# Polar metabolites in serum of fed, tamoxifen-treated control mice (HILIC negative mode)

Serum was collected from fed control (TgL) mice after tamoxifen injection and profiled for small polar metabolites by hydrophilic-interaction LC-MS in negative ionization mode. These mice are the controls for a tamoxifen-inducible transgenic line that expresses leukemia inhibitory factor (LIF), an IL-6-family cytokine linked to cancer cachexia.

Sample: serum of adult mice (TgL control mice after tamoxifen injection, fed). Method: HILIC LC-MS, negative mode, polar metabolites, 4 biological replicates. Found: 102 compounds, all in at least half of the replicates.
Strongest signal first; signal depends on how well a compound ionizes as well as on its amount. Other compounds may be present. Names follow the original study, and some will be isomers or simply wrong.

| compound | found in |
| --- | --- |
| Lactic acid | 4/4 |
| Glucose | 4/4 |
| Glutamine | 4/4 |
| Tryptophan | 4/4 |
| Leucine | 4/4 |
| 3-Methyl-2-oxovaleric acid | 4/4 |
| Phenylalanine | 4/4 |
| Pyruvic acid | 4/4 |
| Taurine | 4/4 |
| Valine | 4/4 |
| Isoleucine | 4/4 |
| Alanine | 4/4 |
| 2-Oxoisovaleric acid | 4/4 |
| Acetoacetic acid | 4/4 |
| Tyrosine | 4/4 |
| Succinic acid | 4/4 |
| Methionine | 4/4 |
| Proline | 4/4 |
| Methylphenyllactic acid | 4/4 |
| Malic acid | 4/4 |
| Threonine | 4/4 |
| Lysine | 4/4 |
| 2-Hydroxybutyric acid | 4/4 |
| Aconitic acid | 4/4 |
| 3-Hydroxybutyric acid | 4/4 |
| Pyroglutamic acid | 4/4 |
| Uric acid | 4/4 |
| 2-Oxoglutaric acid | 4/4 |
| Serine | 4/4 |
| Arginine | 4/4 |
| Citrulline | 4/4 |
| Thymidine | 4/4 |
| Glutamic acid | 4/4 |
| Hydroxyphenylpyruvic acid | 4/4 |
| 2-Hydroxyglutaric acid | 4/4 |
| Inositol | 4/4 |
| Asparagine | 4/4 |
| Citric acid | 4/4 |
| Hippuric acid | 4/4 |
| Glycine | 4/4 |
| Phenyllactic acid | 4/4 |
| Creatine | 4/4 |
| Hydroxyproline | 4/4 |
| Ornithine | 4/4 |
| N-Acetylmethionine | 4/4 |
| Indolelactic acid | 4/4 |
| Hydroxyphenyllactic acid | 4/4 |
| Creatinine | 4/4 |
| Phenylpyruvic acid | 4/4 |
| N-Acetylglutamic acid | 4/4 |
| Galacturonic acid | 4/4 |
| Threonic acid | 4/4 |
| O-Acetylserine | 4/4 |
| Orotic acid | 4/4 |
| Pantothenic acid | 4/4 |
| N-Acetylaspartic acid | 4/4 |
| Uracil | 4/4 |
| Glycerophosphocholine | 4/4 |
| Cystine | 4/4 |
| Phenylacetylglycine | 4/4 |
| N-Acetylglycine | 4/4 |
| Dimethylglycine | 4/4 |
| Glycerol 3-phosphate | 4/4 |
| Uridine | 4/4 |
| N-Acetylalanine | 4/4 |
| Histidine | 4/4 |
| Methionine sulfoxide | 4/4 |
| Urocanic acid | 4/4 |
| Glyceric acid | 4/4 |
| Aspartic acid | 4/4 |
| Hypotaurine | 4/4 |
| Isocitric acid | 4/4 |
| CAR 3:0 | 4/4 |
| Phosphocreatine | 4/4 |
| Glutathione | 4/4 |
| N-Acetylornithine | 4/4 |
| Glucose 6-phosphate | 4/4 |
| Thiamine | 4/4 |
| Indoleacrylic acid | 4/4 |
| Aminoadipic acid | 4/4 |
| Carbamoyl phosphate | 4/4 |
| Hydroxyindoleacetic acid | 4/4 |
| Pipecolic acid | 4/4 |
| Carnosine | 4/4 |
| 3-Ureidopropionic acid | 4/4 |
| Kynurenine | 4/4 |
| 1-Methylhistidine | 4/4 |
| Glutathione disulfide | 4/4 |
| Cytidine | 4/4 |
| Homocitrulline | 4/4 |
| N-Acetylglutamine | 4/4 |
| Phosphocholine | 4/4 |
| Ribose phosphate | 4/4 |
| Ascorbic acid | 4/4 |
| 5-Hydroxylysine | 4/4 |
| N-Acetylarginine | 3/4 |
| Fructose 6-phosphate | 4/4 |
| Mannose 6-phosphate | 4/4 |
| Dimethylarginine | 4/4 |
| CAR 16:0 | 2/4 |
| Inosine | 2/4 |
| GMP | 2/4 |

Lactate leads the list, followed by glucose, glutamine and the essential amino acids, as expected for circulating blood. The branched-chain keto acids 3-methyl-2-oxovaleric and 2-oxoisovaleric acid rank high. Ion counts also reflect how readily each compound ionizes, so ranks are not concentrations.